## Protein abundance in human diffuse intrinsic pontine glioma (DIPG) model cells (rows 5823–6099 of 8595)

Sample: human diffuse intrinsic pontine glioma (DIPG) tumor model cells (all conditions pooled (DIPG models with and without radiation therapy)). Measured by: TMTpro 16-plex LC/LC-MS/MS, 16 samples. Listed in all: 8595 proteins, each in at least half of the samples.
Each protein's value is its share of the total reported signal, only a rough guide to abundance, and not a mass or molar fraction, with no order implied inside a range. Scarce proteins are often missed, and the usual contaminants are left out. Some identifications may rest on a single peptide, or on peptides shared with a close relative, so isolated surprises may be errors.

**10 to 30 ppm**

| gene | description |
| --- | --- |
| A0A3B3IRV1 | Histone deacetylase |
| ABCB1 | ATP-dependent translocase ABCB1 |
| ABCB8 | Mitochondrial potassium channel ATP-binding subunit |
| ACAP3 | Arf-GAP with coiled-coil, ANK repeat and PH domain-containing protein 3 |
| ACBD5 | Acyl-CoA-binding domain-containing protein 5 |
| ACTR6 | Actin-related protein 6 |
| ADAM9 | Disintegrin and metalloproteinase domain-containing protein 9 |
| ADISSP | Adipose-secreted signaling protein |
| AHR | Aryl hydrocarbon receptor |
| AMOTL1 | Angiomotin-like protein 1 |
| ANTXR1 | Anthrax toxin receptor 1 |
| AP1S2 | AP-1 complex subunit sigma-2 |
| APBA1 | Amyloid-beta A4 precursor protein-binding family A member 1 |
| APBA2 | Amyloid-beta A4 precursor protein-binding family A member 2 |
| APOBEC3A | DNA dC->dU-editing enzyme APOBEC-3A |
| ARC | Activity-regulated cytoskeleton-associated protein |
| ARRB2 | Beta-arrestin-2 |
| ARVCF | Splicing regulator ARVCF |
| ASB6 | Ankyrin repeat and SOCS box protein 6 |
| ASDURF | ASNSD1 upstream open reading frame protein |
| ATG4C | Cysteine protease ATG4C |
| ATP11A | Phospholipid-transporting ATPase IH |
| ATP6V1G2 | V-type proton ATPase subunit G 2 |
| B7Z7U7 | cDNA FLJ51399, highly similar to Cadherin EGF LAG seven-pass G-type receptor 1 |
| BIVM-ERCC5 | BIVM-ERCC5 readthrough |
| BLM | RecQ-like DNA helicase BLM |
| BRPF1 | Peregrin |
| BST2 | Bone marrow stromal antigen 2 |
| BTN3A2 | Butyrophilin subfamily 3 member A2 |
| BUB1B | Mitotic checkpoint serine/threonine-protein kinase BUB1 beta |
| C15orf24 | ER membrane protein complex subunit 7 |
| C1orf50 | Uncharacterized protein C1orf50 |
| C2CD5 | C2 domain-containing protein 5 |
| C6orf89 | Bombesin receptor-activated protein C6orf89 |
| C8orf33 | UPF0488 protein C8orf33 |
| CA12 | Carbonic anhydrase 12 |
| CA8 | Carbonic anhydrase-related protein |
| CABIN1 | Calcineurin-binding protein cabin-1 |
| CACNA1S | Voltage-dependent L-type calcium channel subunit alpha-1S |
| CARMIL1 | F-actin-uncapping protein LRRC16A |
| CCDC61 | Centrosomal protein CCDC61 |
| CDC26 | Anaphase-promoting complex subunit CDC26 |
| CDK5RAP1 | Mitochondrial tRNA methylthiotransferase CDK5RAP1 |
| CDR2 | Cerebellar degeneration-related protein 2 |
| CENPE | Centromere-associated protein E |
| CEP135 | Centrosomal protein of 135 kDa |
| CFAP36 | Cilia- and flagella-associated protein 36 |
| CHD1L | Chromodomain-helicase-DNA-binding protein 1-like |
| CHKA | Choline kinase alpha |
| CHSY3 | Chondroitin sulfate synthase 3 |
| CINP | Cyclin-dependent kinase 2-interacting protein |
| CIR1 | Corepressor interacting with RBPJ 1 |
| CLCN5 | H(+)/Cl(-) exchange transporter 5 |
| CLSTN1 | Calsyntenin-1 |
| COL2A1 | Collagen alpha-1(II) chain |
| COL4A2 | Collagen alpha-2(IV) chain |
| COX15 | Heme A synthase COX15 |
| CPM | Carboxypeptidase M |
| CTIF | CBP80/20-dependent translation initiation factor |
| CTU1 | Cytoplasmic tRNA 2-thiolation protein 1 |
| CYB5R2 | NADH-cytochrome b5 reductase 2 |
| DDR1 | Epithelial discoidin domain-containing receptor 1 |
| DGAT1 | Diacylglycerol O-acyltransferase 1 |
| DNAH5 | Dynein axonemal heavy chain 5 |
| DNAJB14 | DnaJ homolog subfamily B member 14 |
| DNAJC21 | DnaJ homolog subfamily C member 21 |
| DOM3Z | Dom-3 homolog Z (C. elegans), isoform CRA_b |
| DPF3 | Zinc finger protein DPF3 |
| DYSF | Dysferlin |
| EAPP | E2F-associated phosphoprotein |
| ENO4 | Enolase 4 |
| EPHB4 | Ephrin type-B receptor 4 |
| ERCC1 | DNA excision repair protein ERCC-1 |
| ERCC5 | DNA excision repair protein ERCC-5 |
| ESS2 | Splicing factor ESS-2 homolog |
| ETV1 | ETS translocation variant 1 |
| ETV4 | ETS translocation variant 4 |
| EVI5 | Ecotropic viral integration site 5 protein homolog |
| FAM118B | Protein FAM118B |
| FAM162B | Protein FAM162B |
| FAM234B | Protein FAM234B |
| FBH1 | F-box DNA helicase 1 |
| FBN1 | Fibrillin-1 |
| FBXO30 | F-box only protein 30 |
| FCHO2 | F-BAR domain only protein 2 |
| FGF12 | Fibroblast growth factor 12 |
| FIG4 | Polyphosphoinositide phosphatase |
| FPGT | Fucose-1-phosphate guanylyltransferase |
| FUT8 | Alpha-(1,6)-fucosyltransferase |
| GALT | Galactose-1-phosphate uridylyltransferase |
| GAMT | Guanidinoacetate N-methyltransferase |
| GAN | Gigaxonin |
| GCFC2 | Intron Large complex component GCFC2 |
| GDPD1 | Lysophospholipase D GDPD1 |
| GNB1L | Guanine nucleotide-binding protein subunit beta-like protein 1 |
| GNG10 | Guanine nucleotide-binding protein G(I)/G(S)/G(O) subunit gamma-10 |
| GON4L | GON-4-like protein |
| GPALPP1 | GPALPP motifs-containing protein 1 |
| GPRC5B | G-protein coupled receptor family C group 5 member B |
| GRIK3 | Glutamate receptor ionotropic, kainate 3 |
| GRIN1 | Glutamate receptor ionotropic, NMDA 1 |
| GTF2IRD1 | General transcription factor II-I repeat domain-containing protein 1 |
| GTSE1 | G2 and S phase-expressed protein 1 |
| GULP1 | PTB domain-containing engulfment adapter protein 1 |
| GXYLT1 | Glucoside xylosyltransferase 1 |
| HEATR5B | HEAT repeat-containing protein 5B |
| HEXIM2 | Protein HEXIM2 |
| HSPG2 | Basement membrane-specific heparan sulfate proteoglycan core protein |
| IFIT3 | Interferon-induced protein with tetratricopeptide repeats 3 |
| IFT140 | Intraflagellar transport protein 140 homolog |
| IGF2BP1 | Insulin-like growth factor 2 mRNA-binding protein 1 |
| INPP5B | Type II inositol 1,4,5-trisphosphate 5-phosphatase |
| INTS5 | Integrator complex subunit 5 |
| ITGB3 | Integrin beta-3 |
| ITPK1 | Inositol-tetrakisphosphate 1-kinase |
| JPH3 | Junctophilin-3 |
| KDM4A | Lysine-specific demethylase 4A |
| KIAA0513 | Uncharacterized protein KIAA0513 |
| KLHL9 | Kelch-like protein 9 |
| KMT2B | Histone-lysine N-methyltransferase 2B |
| LAMP2 | Lysosome-associated membrane glycoprotein 2 |
| LATS1 | Serine/threonine-protein kinase LATS1 |
| LGR4 | Leucine-rich repeat-containing G-protein coupled receptor 4 |
| LIN9 | Protein lin-9 homolog |
| LOXL3 | Lysyl oxidase homolog 3 |
| LRCH2 | Leucine-rich repeat and calponin homology domain-containing protein 2 |
| LRP4 | Low-density lipoprotein receptor-related protein 4 |
| LYRM7 | Complex III assembly factor LYRM7 |
| MACO1 | Macoilin |
| MAGI1 | Membrane-associated guanylate kinase, WW and PDZ domain-containing protein 1 |
| MAN2A2 | Alpha-mannosidase 2x |
| MAP3K1 | Mitogen-activated protein kinase kinase kinase 1 |
| MAP3K2 | Mitogen-activated protein kinase kinase kinase 2 |
| MAPK9 | Mitogen-activated protein kinase 9 |
| MCEE | Methylmalonyl-CoA epimerase, mitochondrial |
| MEA1 | Male-enhanced antigen 1 |
| MED15 | Mediator of RNA polymerase II transcription subunit 15 |
| MED16 | Mediator of RNA polymerase II transcription subunit 16 |
| MED26 | Mediator of RNA polymerase II transcription subunit 26 |
| MED27 | Mediator of RNA polymerase II transcription subunit 27 |
| MED30 | Mediator of RNA polymerase II transcription subunit 30 |
| MEIS2 | Homeobox protein Meis2 |
| MGMT | Methylated-DNA--protein-cysteine methyltransferase |
| MIS12 | Protein MIS12 homolog |
| MIS18A | Protein Mis18-alpha |
| MRPL28 | Large ribosomal subunit protein bL28m |
| MYO5B | Unconventional myosin-Vb |
| MYO9A | Unconventional myosin-IXa |
| MYT1 | Myelin transcription factor 1 |
| NCOA1 | Nuclear receptor coactivator 1 |
| NEB | Nebulin |
| NFRKB | Nuclear factor related to kappa-B-binding protein |
| NPAT | Protein NPAT |
| NPW | Neuropeptide W |
| NSUN5 | 28S rRNA (cytosine-C(5))-methyltransferase |
| NUMBL | Numb-like protein |
| ODF2 | Outer dense fiber protein 2 |
| OPA3 | Optic atrophy 3 protein |
| OTUD7B | OTU domain-containing protein 7B |
| PAG1 | Phosphoprotein associated with glycosphingolipid-enriched microdomains 1 |
| PANK3 | Pantothenate kinase 3 |
| PAPPA | Pappalysin-1 |
| PCDH17 | Protocadherin-17 |
| PCGF5 | Polycomb group RING finger protein 5 |
| PDRG1 | p53 and DNA damage-regulated protein 1 |
| PEX3 | Peroxisomal biogenesis factor 3 |
| PFKFB3 | 6-phosphofructo-2-kinase/fructose-2,6-bisphosphatase 3 |
| PHKA2 | Phosphorylase b kinase regulatory subunit alpha, liver isoform |
| PHRF1 | PHD and RING finger domain-containing protein 1 |
| PHRF1_581527_1640aa |  |
| PIBF1 | Progesterone-induced-blocking factor 1 |
| PIGG | GPI ethanolamine phosphate transferase 2, catalytic subunit |
| PIKFYVE | 1-phosphatidylinositol 3-phosphate 5-kinase |
| PJA2 | E3 ubiquitin-protein ligase Praja-2 |
| PKMYT1 | Membrane-associated tyrosine- and threonine-specific cdc2-inhibitory kinase |
| PLSCR3 | Phospholipid scramblase 3 |
| POC1A | POC1 centriolar protein homolog A |
| PODXL2 | Podocalyxin-like protein 2 |
| POLE2 | DNA polymerase epsilon subunit 2 |
| POLRMT | DNA-directed RNA polymerase, mitochondrial |
| POMK | Protein O-mannose kinase |
| PPEF2 | Serine/threonine-protein phosphatase with EF-hands 2 |
| PPIP5K1 | Inositol hexakisphosphate and diphosphoinositol-pentakisphosphate kinase 1 |
| PPP2R5A | Serine/threonine-protein phosphatase 2A 56 kDa regulatory subunit alpha isoform |
| PROX1 | Prospero homeobox protein 1 |
| PRR14L | Protein PRR14L |
| PSEN1 | Presenilin-1 |
| PSTPIP2 | Proline-serine-threonine phosphatase-interacting protein 2 |
| PTPRS | Receptor-type tyrosine-protein phosphatase S |
| PVR | Poliovirus receptor |
| RAB22A | Ras-related protein Rab-22A |
| RAB39B | Ras-related protein Rab-39B |
| RAB6C | Ras-related protein Rab-6C |
| RABL2A | Rab-like protein 2A |
| RALGAPA2 | Ral GTPase-activating protein subunit alpha-2 |
| RALGPS2 | Ras-specific guanine nucleotide-releasing factor RalGPS2 |
| RAP2C | Ras-related protein Rap-2c |
| RASSF2 | Ras association domain-containing protein 2 |
| REEP2 | Receptor expression-enhancing protein 2 |
| RIT1 | GTP-binding protein Rit1 |
| RMI1 | RecQ-mediated genome instability protein 1 |
| RNF121 | E3 ubiquitin ligase RNF121 |
| RNF216 | E3 ubiquitin-protein ligase RNF216 |
| RNF31 | E3 ubiquitin-protein ligase RNF31 |
| RPP25 | Ribonuclease P protein subunit p25 |
| RPS6KC1 | Ribosomal protein S6 kinase delta-1 |
| RRAGA | Ras-related GTP-binding protein A |
| RRAGD | Ras-related GTP-binding protein D |
| RTL8B | Retrotransposon Gag-like protein 8B |
| RUNX1 | Runt-related transcription factor 1 |
| RYBP | RING1 and YY1-binding protein |
| SAMD9 | Sterile alpha motif domain-containing protein 9 |
| SAPCD2 | Suppressor APC domain-containing protein 2 |
| SCAF1 | Splicing factor, arginine/serine-rich 19 |
| SCNM1 | Sodium channel modifier 1 |
| SDF2 | Stromal cell-derived factor 2 |
| SERAC1 | Protein SERAC1 |
| SESN3 | Sestrin-3 |
| SGF29 | SAGA-associated factor 29 |
| SGO2 | Shugoshin 2 |
| SKA1 | SKA complex subunit 1 |
| SLAIN1 | SLAIN motif-containing protein 1 |
| SLC12A6 | Solute carrier family 12 member 6 |
| SLC16A3 | Monocarboxylate transporter 4 |
| SLC25A33 | Solute carrier family 25 member 33 |
| SLU7 | Pre-mRNA-splicing factor SLU7 |
| SMIM19 | Small integral membrane protein 19 |
| SNAP25 | Synaptosomal-associated protein 25 |
| SORBS2 | Sorbin and SH3 domain-containing protein 2 |
| SPG7 | Mitochondrial inner membrane m-AAA protease component paraplegin |
| SPTLC2 | Serine palmitoyltransferase 2 |
| ST8SIA5 | Alpha-2,8-sialyltransferase 8E |
| STEEP1 | STING ER exit protein |
| SUPT20H | Transcription factor SPT20 homolog |
| SYNE3 | Nesprin-3 |
| SYNJ2BP | Synaptojanin-2-binding protein |
| TAF1 | Transcription initiation factor TFIID subunit 1 |
| TANK | TRAF family member-associated NF-kappa-B activator |
| TAPBPL | Tapasin-related protein |
| TBCEL | Tubulin-specific chaperone cofactor E-like protein |
| TCTN2 | Tectonic-2 |
| TDP1 | Tyrosyl-DNA phosphodiesterase 1 |
| TES | Testin |
| TEX2 | Testis-expressed protein 2 |
| TFE3 | Transcription factor E3 |
| THOC1 | THO complex subunit 1 |
| TIAM1 | Rho guanine nucleotide exchange factor TIAM1 |
| TIMP2 | Metalloproteinase inhibitor 2 |
| TMLHE | Trimethyllysine dioxygenase, mitochondrial |
| TNKS2 | Poly [ADP-ribose] polymerase tankyrase-2 |
| TRAPPC10 | Trafficking protein particle complex subunit 10 |
| TRIM36 | E3 ubiquitin-protein ligase TRIM36 |
| TRIP6 | Thyroid receptor-interacting protein 6 |
| TRUB1 | Pseudouridylate synthase TRUB1 |
| TSPAN9 | Tetraspanin-9 |
| TTC39C | Tetratricopeptide repeat protein 39C |
| TUBGCP4 | Gamma-tubulin complex component 4 |
| TWSG1 | Twisted gastrulation protein homolog 1 |
| UBAP1 | Ubiquitin-associated protein 1 |
| UBE2D1 | Ubiquitin-conjugating enzyme E2 D1 |
| uc009yqy.1 | Homo sapiens squamous cell carcinoma antigen recognized by T cells (SART1), mRNA. |
| uc011aqy.2 | Homo sapiens G-2 and S-phase expressed 1 (GTSE1), mRNA. |
| UNC5C | Netrin receptor UNC5C |
| USP46 | Ubiquitin carboxyl-terminal hydrolase 46 |
| VAMP4 | Vesicle-associated membrane protein 4 |
| VPS37B | Vacuolar protein sorting-associated protein 37B |
| VWA1 | von Willebrand factor A domain-containing protein 1 |
| WDFY3 | WD repeat and FYVE domain-containing protein 3 |
| WDR24 | GATOR2 complex protein WDR24 |
| ZC3H8 | Zinc finger CCCH domain-containing protein 8 |
| ZCCHC17 | Zinc finger CCHC domain-containing protein 17 |
| ZDBF2 | DBF4-type zinc finger-containing protein 2 |
| ZHX1 | Zinc fingers and homeoboxes protein 1 |
| ZMIZ2 | Zinc finger MIZ domain-containing protein 2 |
| ZNF618 | Zinc finger protein 618 |
| ZNF646 | Zinc finger protein 646 |
| ZNHIT6 | Box C/D snoRNA protein 1 |